== SPECC1 (Sperm antigen with calponin homology and coiled-coil domains 1) in Bos taurus ==

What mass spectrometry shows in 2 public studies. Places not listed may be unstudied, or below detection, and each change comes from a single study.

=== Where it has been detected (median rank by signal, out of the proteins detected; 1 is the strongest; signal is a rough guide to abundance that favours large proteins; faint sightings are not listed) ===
- MDBK cells (Bos taurus with Caprine alphaherpesvirus 1) | #1000 of 3100 (1 study)
- MDBK cells | #1100 of 3100 (1 study)
- testis | #3000 of 4400 (1 study)